## PATL2 – Patellin-2 in Arabidopsis thaliana [Q56ZI2]

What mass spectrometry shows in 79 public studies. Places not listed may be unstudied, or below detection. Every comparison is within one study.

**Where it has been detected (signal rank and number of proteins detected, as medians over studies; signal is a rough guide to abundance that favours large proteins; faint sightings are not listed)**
* leaf epidermis [rank 59 of 3700 (1 study)]
* leaf epidermis (Arabidopsis thaliana with Fusarium graminearum) [rank 60 of 3600 (1 study)]
* root [rank 160 of 4800 (7 studies, 39 to 550)]
* shoot [rank 380 of 4400 (5 studies, 80 to 1300)]
* seedling [rank 380 of 3800 (19 studies, middle half 350 to 550)]
* seedling (Arabidopsis thaliana with Actinacidiphila cocklensis) [rank 480 of 2400 (1 study)]
* seedling (Arabidopsis thaliana with Actinacidiphila bryophytorum) [rank 510 of 2400 (1 study)]
* leaf [rank 590 of 2100 (17 studies, middle half 330 to 800)]
* whole plant [rank 920 of 4600 (5 studies, 130 to 2200)]
* rosette [rank 720 of 2500 (5 studies, 300 to 800)]
* seed [rank 1700 of 4600 (2 studies, 910 to 2500)]
* cultured cells [rank 1500 of 3500 (3 studies, 560 to 1700)]
* cell suspension culture [rank 2600 of 4800 (1 study)]

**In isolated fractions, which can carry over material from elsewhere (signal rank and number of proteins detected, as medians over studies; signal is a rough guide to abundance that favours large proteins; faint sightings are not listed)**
* leaf, Golgi apparatus [rank 24 of 730 (1 study)]
* root, plasma membrane [rank 120 of 4800 (1 study)]
* leaf, ammonium sulfate fraction [rank 110 of 1300 (1 study)]
* cotyledon, soluble fraction [rank 130 of 1800 (1 study)]
* leaf, membranes [rank 160 of 2000 (2 studies, 73 to 240)]
* seedling, heat-stable proteome [rank 100 of 650 (1 study)]
* hypocotyl, membranes [rank 140 of 910 (1 study)]
* leaf apoplast, apoplastic fluid (Arabidopsis thaliana with Albugo laibachii) [rank 360 of 2000 (1 study)]
* leaf apoplast, apoplastic fluid [rank 400 of 1800 (1 study)]
* leaf, soluble fraction [rank 560 of 2000 (2 studies, 220 to 910)]
* leaf, cell wall [rank 680 of 2300 (1 study)]
* chloroplasts [rank 940 of 3700 (1 study)]

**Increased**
* phosphate vs phosphate-starved [Arabidopsis thaliana suspension cell cultures]: 1.8x (n=4)
* G. diazotrophicus PAL5 volatiles (21 days) vs no volatiles [roots of Arabidopsis thaliana seedlings]: 3.8x (n=3)
* 48 h vs 26 h after imbibition [seeds of Arabidopsis thaliana Col-0]: 13x (n=3)
* 72 h vs 48 h after imbibition [seeds of Arabidopsis thaliana Col-0]: 1.8x (n=3)
* imbibed (48 h) vs after-ripened seeds, monosomal fraction [seeds of Arabidopsis thaliana accession Cvi-0]: 1.9x (n=3)
* 100 mM NaCl vs no added NaCl [culture medium of Arabidopsis thaliana seedlings co-cultivated with Trichoderma harzianum CBS 226.95 in liquid PNM medium]: quantified only in co-culture 100 mM (n=3)
* nitrogen starvation vs control with nitrogen [Arabidopsis thaliana Col-0 plants]: 1.8x (n=4)
* nitrogen starvation vs control with nitrogen, in atg7 knockout [Arabidopsis thaliana plants]: 1.6x (n=4)

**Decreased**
* ciaf1-1 mutant vs wild type Col-0 [leaves of mature rosette of Arabidopsis thaliana]: 1.4x (n=2)
* hypk-3 mutant vs wild type [leaves of Arabidopsis thaliana plants]: 1.6x (n=3)
* pNHP1 line vs wild type [leaves of 28-day-old Arabidopsis thaliana plants]: 3.1x (n=3)
* pNHP2 line vs wild type [leaves of 28-day-old Arabidopsis thaliana plants]: 3.3x (n=3)
* cold acclimation vs non-acclimated [apoplastic cell wall-associated proteins extracted with CaCl2 from rosettes of Arabidopsis thaliana accession Col-0]: 5.1x (n=4)
* gun1-101 clpc1 double mutant (20 days) vs wild type (11 days) [seedlings of Arabidopsis thaliana Col-0]: 1.8x (n=3)
* 72 h white light vs 0 h (etiolated) [whole seedlings of Arabidopsis thaliana Col-0 grown 3 days in the dark]: 2x (n=3)
* 96 h white light vs 0 h (etiolated) [whole seedlings of Arabidopsis thaliana Col-0 grown 3 days in the dark]: 2.1x (n=3)
* 150 mM NaCl for 2 days vs untreated, in Col-0 [seedlings of Arabidopsis thaliana Col-0]: 1.8x (n=3)
* rof1 rof2 double mutant vs wild type, both at 22 °C [rof1 rof2 double mutant Arabidopsis thaliana seedlings vs wild-type Arabidopsis thaliana seedlings]: 1.5x (n=3)
* snap33-1 mutant vs wild type [12-day-old Arabidopsis thaliana seedlings]: 1.8x (n=3)
* lincomycin vs untreated, in Col-0 [6-day-old Arabidopsis thaliana Col-0 seedlings]: 1.5x (n=3)
* var1-1 mutant vs wild type, under cold stress at 12 °C [whole Arabidopsis thaliana plants]: 15x (n=3)
* proUBQ10::sfGFP-MfnG (OMY-producing) vs wild type [shoots of 14-day-old Arabidopsis thaliana seedlings grown on MS Gelzan plates]: 2x (n=3)

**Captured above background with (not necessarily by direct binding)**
* PATL2-HA pull-down vs wild-type control pull-down, both iron-sufficient (50 µM Fe) [anti-HA pull-downs from roots of Arabidopsis thaliana seedlings]: 220x (n=5)
* BIN2-YFP-TurboID vs YFP-YFP-TurboID proximity labeling [transgenic Arabidopsis thaliana seedlings expressing TurboID fusions, grown 16 days on 14N or 15N medium]: 18x (n=2)
* SWP73A-YFP pull-down vs YFP-only control [anti-GFP pull-downs from three-week-old Arabidopsis thaliana plants]: 2.5x (n=6)
* TurboID-YFP-LTI6b pull-down vs no-bait background control, in Col-0 [streptavidin pull-downs from 5-day-old Arabidopsis thaliana whole seedlings]: 230x (n=3)
* TurboID-YFP-LTI6b pull-down vs untagged Col-0 background [streptavidin pull-downs from biotin-treated Col-0 seedlings expressing TurboID-YFP-LTI6b vs streptavidin pull-downs from biotin-treated Col-0 seedlings without TurboID construct]: 250x (n=3)
* TurboID-YFP-LTI6b pull-down vs untagged rhm1-1 background [streptavidin pull-downs from biotin-treated rhm1-1 mutant seedlings expressing TurboID-YFP-LTI6b vs streptavidin pull-downs from biotin-treated rhm1-1 mutant seedlings without TurboID construct]: 26x (n=3)

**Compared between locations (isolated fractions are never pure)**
* purified trichomes vs trichome-depleted leaf [Arabidopsis thaliana]: 3.8x lower (n=4)